# PCMT1 (Protein-L-isoaspartate O-methyltransferase), Chlorocebus sabaeus [A0A0D9RXE2]

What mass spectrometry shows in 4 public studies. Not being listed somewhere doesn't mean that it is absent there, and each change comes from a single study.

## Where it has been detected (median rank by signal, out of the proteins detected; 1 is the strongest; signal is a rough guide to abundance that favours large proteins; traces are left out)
- COS-7 cells [#1400 of 7900 (1 study)]
- Vero E6 cells [#1600 of 5100 (2 studies, 1200 to 2000)]
- Vero E6 cells (Chlorocebus sabaeus with Severe acute respiratory syndrome coronavirus 2) [#1800 of 4400 (3 studies, 780 to 1800)]